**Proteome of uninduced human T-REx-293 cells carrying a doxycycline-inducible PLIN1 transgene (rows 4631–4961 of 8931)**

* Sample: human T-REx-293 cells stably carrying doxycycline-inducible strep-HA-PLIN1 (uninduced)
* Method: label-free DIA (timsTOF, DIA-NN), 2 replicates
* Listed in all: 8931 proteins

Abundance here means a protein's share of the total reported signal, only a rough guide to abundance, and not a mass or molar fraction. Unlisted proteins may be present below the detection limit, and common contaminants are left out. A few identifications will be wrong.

Gene	Protein name	Amount (ppm)	Found in
ABCB1	ATP-dependent translocase ABCB1	29	2/2
HEMK2	Methyltransferase HEMK2	29	2/2
POLR3D	DNA-directed RNA polymerase III subunit RPC4	29	2/2
CLK3	Dual specificity protein kinase CLK3	29	2/2
HOOK3	Protein Hook homolog 3	29	2/2
CCDC9	Coiled-coil domain-containing protein 9	29	2/2
SLC35F2	Solute carrier family 35 member F2	29	2/2
RABEPK	Rab9 effector protein with kelch motifs	29	2/2
MYC	Myc proto-oncogene protein	29	2/2
COQ7	NADPH-dependent 3-demethoxyubiquinone 3-hydroxylase, mitochondrial	29	2/2
AGO2	Protein argonaute-2	29	2/2
VPS36	Vacuolar protein-sorting-associated protein 36	29	2/2
SLAIN2	SLAIN motif-containing protein 2	29	2/2
RAPGEF6	Rap guanine nucleotide exchange factor 6	29	2/2
KLHDC4	Kelch domain-containing protein 4	29	2/2
EML1	Echinoderm microtubule-associated protein-like 1	29	2/2
SMAD1/SMAD5	Mothers against decapentaplegic homolog 1	29	2/2
SBF2	Myotubularin-related protein 13	29	2/2
PDLIM7	PDZ and LIM domain protein 7	29	2/2
ADGRL2	Adhesion G protein-coupled receptor L2	29	2/2
MARS2	Methionine--tRNA ligase, mitochondrial	29	2/2
MPP7	MAGUK p55 subfamily member 7	29	2/2
POLR2I	DNA-directed RNA polymerase II subunit RPB9	29	2/2
CIAO2A	Cytosolic iron-sulfur assembly component 2A	29	2/2
PAX6	Paired box protein Pax-6	29	2/2
COG4	Conserved oligomeric Golgi complex subunit 4	29	2/2
NAA30	N-alpha-acetyltransferase 30	29	2/2
MTMR12	Myotubularin-related protein 12	29	2/2
SLC6A6	Sodium- and chloride-dependent taurine transporter	29	2/2
ZNF888	Zinc finger protein 888	29	2/2
HEATR6	HEAT repeat-containing protein 6	29	2/2
NSD3	Histone-lysine N-methyltransferase NSD3	29	2/2
CUEDC2	CUE domain-containing protein 2	29	2/2
DSCC1	Sister chromatid cohesion protein DCC1	29	2/2
NBAS	NBAS subunit of NRZ tethering complex	29	2/2
AACS	Acetoacetyl-CoA synthetase	29	2/2
SLC25A33	Solute carrier family 25 member 33	29	2/2
ESS2	Splicing factor ESS-2 homolog	29	2/2
MAPK14	Mitogen-activated protein kinase 14	29	2/2
PLXNA1	Plexin-A1	29	2/2
QDPR	Dihydropteridine reductase	29	2/2
USF2	Upstream stimulatory factor 2	29	2/2
NRCAM	Neuronal cell adhesion molecule	29	2/2
FAM120A2P/FAM120A	Putative uncharacterized protein FAM120A2P	29	2/2
CHEK1	Serine/threonine-protein kinase Chk1	29	2/2
ATP2C1	Calcium-transporting ATPase type 2C member 1	29	2/2
TIMM9	Mitochondrial import inner membrane translocase subunit Tim9	29	2/2
ZZZ3	ZZ-type zinc finger-containing protein 3	29	2/2
ACY1	Aminoacylase-1	29	2/2
ABCB6	ATP-binding cassette sub-family B member 6	29	2/2
CCDC22	Coiled-coil domain-containing protein 22	28	2/2
TRIOBP	TRIO and F-actin-binding protein	28	2/2
NPAT	Protein NPAT	28	2/2
STX10	Syntaxin-10	28	2/2
LIN9	Protein lin-9 homolog	28	2/2
NCOR2	Nuclear receptor corepressor 2	28	2/2
AGPAT2	1-acyl-sn-glycerol-3-phosphate acyltransferase beta	28	2/2
SLC30A6	Zinc transporter 6	28	2/2
MTRF1L	Peptide chain release factor 1-like, mitochondrial	28	2/2
STX18	Syntaxin-18	28	2/2
ZC3H12C	Probable ribonuclease ZC3H12C	28	2/2
ABR	Active breakpoint cluster region-related protein	28	2/2
TOM1L1	TOM1-like protein 1	28	2/2
TWNK	Twinkle mtDNA helicase	28	2/2
HAUS3	HAUS augmin-like complex subunit 3	28	2/2
ZNRD2	Protein ZNRD2	28	2/2
GLB1L2	Beta-galactosidase-1-like protein 2	28	2/2
RSRC1	Serine/Arginine-related protein 53	28	2/2
VPS50	Syndetin	28	2/2
IFT74	Intraflagellar transport protein 74 homolog	28	2/2
FITM2	Acyl-coenzyme A diphosphatase FITM2	28	2/2
ARPIN	Arpin	28	2/2
MIDEAS	Mitotic deacetylase-associated SANT domain protein	28	2/2
LRRC57	Leucine-rich repeat-containing protein 57	28	2/2
CASC3	Protein CASC3	28	2/2
SORBS3	Vinexin	28	2/2
SV2A	Synaptic vesicle glycoprotein 2A	28	2/2
GM2A	Ganglioside GM2 activator	28	2/2
ZNF609	Zinc finger protein 609	28	2/2
STX6	Syntaxin-6	28	2/2
ERCC6L	DNA excision repair protein ERCC-6-like	28	2/2
EFHD1	EF-hand domain-containing protein D1	28	2/2
METTL17	Ribosome assembly protein METTL17, mitochondrial	28	2/2
CYRIA/CYRIB	CYFIP-related Rac1 interactor A	28	2/2
NMT2	Glycylpeptide N-tetradecanoyltransferase 2	28	2/2
VANGL1	Vang-like protein 1	28	2/2
FAM111B	Serine protease FAM111B	28	2/2
DTNA	Dystrobrevin alpha	28	2/2
MFGE8	Lactadherin	28	2/2
LDHAL6A	L-lactate dehydrogenase A-like 6A	28	1/2
PNMA2	Paraneoplastic antigen Ma2	28	2/2
SAP130	Histone deacetylase complex subunit SAP130	28	2/2
CHPT1	Cholinephosphotransferase 1	28	2/2
CD44	CD44 antigen	28	2/2
CCDC127	Coiled-coil domain-containing protein 127	28	2/2
GNAO1	Guanine nucleotide-binding protein G(o) subunit alpha	28	2/2
MTERF3	Transcription termination factor 3, mitochondrial	28	2/2
SPRYD7	SPRY domain-containing protein 7	28	2/2
VPS72	Vacuolar protein sorting-associated protein 72 homolog	28	2/2
AGA	N(4)-(beta-N-acetylglucosaminyl)-L-asparaginase	28	2/2
RAB38	Ras-related protein Rab-38	28	2/2
MECR	Enoyl-[acyl-carrier-protein] reductase, mitochondrial	28	2/2
COG5	Conserved oligomeric Golgi complex subunit 5	28	2/2
MBD2	Methyl-CpG-binding domain protein 2	28	2/2
NSUN5	28S rRNA (cytosine-C(5))-methyltransferase	28	2/2
DCUN1D4	DCN1-like protein 4	28	2/2
ARFGAP3	ADP-ribosylation factor GTPase-activating protein 3	28	2/2
CRTAP	Cartilage-associated protein	28	2/2
GATC	Glutamyl-tRNA(Gln) amidotransferase subunit C, mitochondrial	28	2/2
ATAD2B	ATPase family AAA domain-containing protein 2B	28	2/2
RAB24	Ras-related protein Rab-24	28	2/2
ZNF771	Zinc finger protein 771	28	2/2
VPS53	Vacuolar protein sorting-associated protein 53 homolog	28	2/2
TMEM63A	Mechanosensitive cation channel TMEM63A	28	2/2
POLR3E	DNA-directed RNA polymerase III subunit RPC5	28	2/2
PRMT7	Protein arginine N-methyltransferase 7	28	2/2
CERT1	Ceramide transfer protein	28	2/2
GTPBP2	GTP-binding protein 2	28	2/2
KIRREL1	Kin of IRRE-like protein 1	28	2/2
SAPCD2	Suppressor APC domain-containing protein 2	28	2/2
DNAJC17	DnaJ homolog subfamily C member 17	28	2/2
ZCRB1	Zinc finger CCHC-type and RNA-binding motif-containing protein 1	28	2/2
LENG1	Leukocyte receptor cluster member 1	28	2/2
TXNDC15	Thioredoxin domain-containing protein 15	28	2/2
PYCR3	Pyrroline-5-carboxylate reductase 3	28	2/2
STRIP1	Striatin-interacting protein 1	28	2/2
HSPA13	Heat shock 70 kDa protein 13	28	2/2
SPAG1	Sperm-associated antigen 1	28	2/2
USP22	Ubiquitin carboxyl-terminal hydrolase 22	28	2/2
PMS1	PMS1 protein homolog 1	28	2/2
SBNO1	Protein strawberry notch homolog 1	28	2/2
ERAP1	Endoplasmic reticulum aminopeptidase 1	28	2/2
ANGEL2	Protein angel homolog 2	28	2/2
CHST14	Carbohydrate sulfotransferase 14	28	2/2
PPM1B	Protein phosphatase 1B	28	2/2
EHMT2	Histone-lysine N-methyltransferase EHMT2	28	2/2
BTN2A1	Butyrophilin subfamily 2 member A1	28	2/2
WDR20	WD repeat-containing protein 20	28	2/2
POMK	Protein O-mannose kinase	28	2/2
CMTM6	CKLF-like MARVEL transmembrane domain-containing protein 6	28	2/2
DERL2	Derlin-2	28	2/2
RECQL5	ATP-dependent DNA helicase Q5	28	2/2
ZNHIT2	Zinc finger HIT domain-containing protein 2	28	2/2
RNF14	E3 ubiquitin-protein ligase RNF14	28	2/2
ARID1B	AT-rich interactive domain-containing protein 1B	28	2/2
DYNC2I2	Cytoplasmic dynein 2 intermediate chain 2	28	2/2
CXXC1	CXXC-type zinc finger protein 1	27	2/2
SHKBP1	SH3KBP1-binding protein 1	27	2/2
AGTPBP1	Cytosolic carboxypeptidase 1	27	2/2
RB1	Retinoblastoma-associated protein	27	2/2
TFAP4	Transcription factor AP-4	27	2/2
HDGFL3	Hepatoma-derived growth factor-related protein 3	27	2/2
OTUD5	OTU domain-containing protein 5	27	2/2
BCORL1	BCL-6 corepressor-like protein 1	27	2/2
VCPIP1	Deubiquitinating protein VCPIP1	27	2/2
HAUS2	HAUS augmin-like complex subunit 2	27	2/2
ZNF703	Zinc finger protein 703	27	2/2
TOM1	Target of Myb1 membrane trafficking protein	27	2/2
CNOT4	CCR4-NOT transcription complex subunit 4	27	2/2
CADM4	Cell adhesion molecule 4	27	2/2
PTPN2	Tyrosine-protein phosphatase non-receptor type 2	27	2/2
CTTNBP2NL	CTTNBP2 N-terminal-like protein	27	2/2
DENND10	DENN domain-containing protein 10	27	2/2
USP12/USP46	Ubiquitin carboxyl-terminal hydrolase 12	27	2/2
SETD2	Histone-lysine N-methyltransferase SETD2	27	2/2
DDAH2	Putative hydrolase DDAH2	27	2/2
PSTPIP2	Proline-serine-threonine phosphatase-interacting protein 2	27	2/2
POLB	DNA polymerase beta	27	2/2
BTBD2	BTB/POZ domain-containing protein 2	27	2/2
ATXN7L3	Ataxin-7-like protein 3	27	2/2
TTC27	Tetratricopeptide repeat protein 27	27	2/2
CORO1A	Coronin-1A	27	2/2
LMAN2L	VIP36-like protein	27	2/2
DLG3	Disks large homolog 3	27	2/2
UBE2J1	Ubiquitin-conjugating enzyme E2 J1	27	2/2
ZMYM1	Zinc finger MYM-type protein 1	27	2/2
CPLANE1	Ciliogenesis and planar polarity effector 1	27	2/2
CHMP7	Charged multivesicular body protein 7	27	2/2
RIOX2	Ribosomal oxygenase 2	27	2/2
RCOR3	REST corepressor 3	27	2/2
RABEP2	Rab GTPase-binding effector protein 2	27	2/2
PAN2	PAN2-PAN3 deadenylation complex catalytic subunit PAN2	27	2/2
CSNK1G2/CSNK1G1/CSNK1G3	Casein kinase I isoform gamma-2	27	2/2
ITGAV	Integrin alpha-V	27	2/2
CCDC85C	Coiled-coil domain-containing protein 85C	27	2/2
RPS6KA1	Ribosomal protein S6 kinase alpha-1	27	2/2
HDAC3	Histone deacetylase 3	27	2/2
MAP2K6	Dual specificity mitogen-activated protein kinase kinase 6	27	2/2
PARVA	Alpha-parvin	27	2/2
NCK2	Cytoplasmic protein NCK2	27	2/2
ZGPAT	Zinc finger CCCH-type with G patch domain-containing protein	27	2/2
ASPM	Abnormal spindle-like microcephaly-associated protein	27	2/2
SLC25A15	Mitochondrial ornithine transporter 1	27	2/2
THAP11	THAP domain-containing protein 11	27	2/2
MED8	Mediator of RNA polymerase II transcription subunit 8	27	2/2
PCGF1	Polycomb group RING finger protein 1	27	2/2
RALGAPB	Ral GTPase-activating protein subunit beta	27	2/2
COMMD4	COMM domain-containing protein 4	27	2/2
TXNDC16	Thioredoxin domain-containing protein 16	27	2/2
PLEKHA5	Pleckstrin homology domain-containing family A member 5	27	2/2
CCNH	Cyclin-H	27	2/2
ZCCHC17	Zinc finger CCHC domain-containing protein 17	27	2/2
FKBP15	FK506-binding protein 15	27	2/2
COX18	Cytochrome c oxidase assembly protein COX18, mitochondrial	27	2/2
FNTB	Protein farnesyltransferase subunit beta	27	2/2
PDZD11	PDZ domain-containing protein 11	27	2/2
BAZ2B	Bromodomain adjacent to zinc finger domain protein 2B	27	2/2
TBC1D5	TBC1 domain family member 5	27	2/2
VMA12	Vacuolar ATPase assembly protein VMA12	27	2/2
TTF1	Transcription termination factor 1	27	2/2
CELF2	CUGBP Elav-like family member 2	27	2/2
CHD1L	Chromodomain-helicase-DNA-binding protein 1-like	27	2/2
EIF2AK4	eIF-2-alpha kinase GCN2	27	2/2
CSNK1G3	Casein kinase I isoform gamma-3	27	2/2
MAP4K4	Mitogen-activated protein kinase kinase kinase kinase 4	27	2/2
TAF6L	TAF6-like RNA polymerase II p300/CBP-associated factor-associated factor 65 kDa subunit 6L	27	2/2
PPP2R5A	Serine/threonine-protein phosphatase 2A 56 kDa regulatory subunit alpha isoform	27	2/2
ITGA6	Integrin alpha-6	27	2/2
TRAF3IP1	TRAF3-interacting protein 1	27	2/2
EP300	Histone acetyltransferase p300	27	2/2
HCFC2	Host cell factor 2	27	2/2
WASF1	Actin-binding protein WASF1	27	2/2
NUDT4	Diphosphoinositol polyphosphate phosphohydrolase 2	27	2/2
CUTC	Copper homeostasis protein cutC homolog	27	2/2
MAN2A1	Alpha-mannosidase 2	27	2/2
ISCU	Iron-sulfur cluster assembly enzyme ISCU	27	2/2
KIF18B	Kinesin-like protein KIF18B	27	2/2
PGR	Progesterone receptor	27	2/2
KAT6A	Histone acetyltransferase KAT6A	27	2/2
ATE1	Arginyl-tRNA--protein transferase 1	27	2/2
LIMD1	LIM domain-containing protein 1	27	2/2
TCF20	Transcription factor 20	27	2/2
BLOC1S1	Biogenesis of lysosome-related organelles complex 1 subunit 1	27	2/2
OSGEPL1	tRNA N6-adenosine threonylcarbamoyltransferase, mitochondrial	27	2/2
SKI	Ski oncogene	27	2/2
MSI1	RNA-binding protein Musashi homolog 1	26	2/2
IREB2	Iron-responsive element-binding protein 2	26	2/2
ATF7	Cyclic AMP-dependent transcription factor ATF-7	26	2/2
AKT1	RAC-alpha serine/threonine-protein kinase	26	2/2
RSPRY1	RING finger and SPRY domain-containing protein 1	26	2/2
MPV17	Mitochondrial inner membrane protein Mpv17	26	2/2
FRA10AC1	Protein FRA10AC1	26	2/2
ANKRD52	Serine/threonine-protein phosphatase 6 regulatory ankyrin repeat subunit C	26	2/2
CCDC88C	Protein Daple	26	2/2
INTS9	Integrator complex subunit 9	26	2/2
SLAIN1	SLAIN motif-containing protein 1	26	2/2
TSEN34	tRNA-splicing endonuclease subunit Sen34	26	2/2
ACYP2	Acylphosphatase-2	26	2/2
MAP2K7	Dual specificity mitogen-activated protein kinase kinase 7	26	2/2
TSC2	Tuberin	26	2/2
NEK7	Serine/threonine-protein kinase Nek7	26	2/2
PHF2	Lysine-specific demethylase PHF2	26	2/2
KIDINS220	Kinase D-interacting substrate of 220 kDa	26	2/2
KMT2A	Histone-lysine N-methyltransferase 2A	26	2/2
RRM2B	Ribonucleoside-diphosphate reductase subunit M2 B	26	2/2
PSME4	Proteasome activator complex subunit 4	26	2/2
ERCC3	General transcription and DNA repair factor IIH helicase/translocase subunit XPB	26	2/2
GABARAP	Gamma-aminobutyric acid receptor-associated protein	26	2/2
SIRT3	NAD-dependent protein deacetylase sirtuin-3, mitochondrial	26	2/2
BCL2L13	Bcl-2-like protein 13	26	2/2
SPRY4	Protein sprouty homolog 4	26	2/2
CIAO3	Cytosolic iron-sulfur assembly component 3	26	2/2
FARS2	Phenylalanine--tRNA ligase, mitochondrial	26	2/2
CIP2A	Protein CIP2A	26	2/2
MICOS13	MICOS complex subunit MIC13	26	2/2
ZNF740	Zinc finger protein 740	26	2/2
RAB4B	Ras-related protein Rab-4B	26	2/2
AP4E1	AP-4 complex subunit epsilon-1	26	2/2
JMJD4	2-oxoglutarate and iron-dependent oxygenase JMJD4	26	2/2
ITM2C	Integral membrane protein 2C	26	2/2
NME7	Nucleoside diphosphate kinase homolog 7	26	2/2
TMEM19	Transmembrane protein 19	26	2/2
FBXL20	F-box/LRR-repeat protein 20	26	2/2
PHC2	Polyhomeotic-like protein 2	26	2/2
RYBP	RING1 and YY1-binding protein	26	2/2
ANKRD27	Ankyrin repeat domain-containing protein 27	26	2/2
TAF8	Transcription initiation factor TFIID subunit 8	26	2/2
STK17A	Serine/threonine-protein kinase 17A	26	2/2
VPS26C	Vacuolar protein sorting-associated protein 26C	26	2/2
ESRRA	Steroid hormone receptor ERR1	26	2/2
MOXD1	DBH-like monooxygenase protein 1	26	2/2
GPRC5A	Retinoic acid-induced protein 3	26	2/2
GDE1	Glycerophosphodiester phosphodiesterase 1	26	2/2
COMMD9	COMM domain-containing protein 9	26	2/2
MED14	Mediator of RNA polymerase II transcription subunit 14	26	2/2
LRCH2	Leucine-rich repeat and calponin homology domain-containing protein 2	26	2/2
PRPF18	Pre-mRNA-splicing factor 18	26	2/2
RALGAPA2	Ral GTPase-activating protein subunit alpha-2	26	2/2
RNF170	E3 ubiquitin-protein ligase RNF170	26	2/2
SHCBP1	SHC SH2 domain-binding protein 1	26	2/2
MTO1	5-taurinomethyluridine-[tRNA] synthase subunit MTO1, mitochondrial	26	2/2
TROAP	Tastin	26	2/2
IKBKB	Inhibitor of nuclear factor kappa-B kinase subunit beta	26	2/2
POGLUT1	Protein O-glucosyltransferase 1	26	2/2
TYW3	tRNA wybutosine-synthesizing protein 3 homolog	26	2/2
PPFIBP1	Liprin-beta-1	26	2/2
NSUN4	5-cytosine rRNA methyltransferase NSUN4	26	2/2
HOXB9	Homeobox protein Hox-B9	26	2/2
ARV1	Protein ARV1	26	2/2
STAM2	Signal transducing adapter molecule 2	26	2/2
PLA2G4B	Cytosolic phospholipase A2 beta	26	2/2
THAP12	52 kDa repressor of the inhibitor of the protein kinase	26	2/2
COMMD3	COMM domain-containing protein 3	26	2/2
NIT1	Deaminated glutathione amidase	26	2/2
RNF113A	E3 ubiquitin-protein ligase RNF113A	26	2/2
PPP2R2D	Serine/threonine-protein phosphatase 2A 55 kDa regulatory subunit B delta isoform	26	2/2
RABGEF1	Rab5 GDP/GTP exchange factor	26	2/2
NDUFB7	NADH dehydrogenase [ubiquinone] 1 beta subcomplex subunit 7	26	2/2
TMPPE	Transmembrane protein with metallophosphoesterase domain	26	2/2
ARHGEF11	Rho guanine nucleotide exchange factor 11	26	2/2
TDP2	Tyrosyl-DNA phosphodiesterase 2	26	2/2
ATP6V1F	V-type proton ATPase subunit F	26	2/2
C11orf68	UPF0696 protein C11orf68	26	2/2
REEP2	Receptor expression-enhancing protein 2	26	2/2
DNMT3A	DNA (cytosine-5)-methyltransferase 3A	26	2/2
MYO1E	Unconventional myosin-Ie	26	2/2
NUDT15	Nucleotide triphosphate diphosphatase NUDT15	26	2/2
MLST8	Target of rapamycin complex subunit LST8	26	2/2
ABHD14B	Putative protein-lysine deacylase ABHD14B	26	2/2
PEX6	Peroxisomal ATPase PEX6	26	2/2
EIF1AD	Probable RNA-binding protein EIF1AD	26	2/2
MORC3	MORC family CW-type zinc finger protein 3	26	2/2
SLIT2	Slit homolog 2 protein	26	2/2
PRUNE1	Exopolyphosphatase PRUNE1	26	2/2
MKLN1	Muskelin	26	2/2
WFS1	Wolframin	26	2/2
HTT	Huntingtin	26	2/2
TAP2	Antigen peptide transporter 2	26	2/2
FAM91A1	Protein FAM91A1	26	2/2
MID1	E3 ubiquitin-protein ligase Midline-1	26	2/2
FBRS	Probable fibrosin-1	26	2/2